# TMEM74B (Transmembrane protein 74B), Homo sapiens [Q9NUR3]

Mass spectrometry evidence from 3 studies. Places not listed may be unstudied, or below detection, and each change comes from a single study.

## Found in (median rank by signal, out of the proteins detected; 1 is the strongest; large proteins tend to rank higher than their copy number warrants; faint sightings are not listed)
- iPSC-derived dopaminergic neurons — #5700 of 8800 (1 study)

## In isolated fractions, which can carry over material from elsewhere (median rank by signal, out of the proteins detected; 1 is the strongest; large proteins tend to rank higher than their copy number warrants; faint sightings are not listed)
- rhabdomyosarcoma cells, membranes — #980 of 4500 (1 study)

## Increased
- Ngn2-induced neurons (18 days) vs hiPSCs, in human hiPSC-derived Ngn2-induced neurons vs human hiPSCs: 54x (n=2)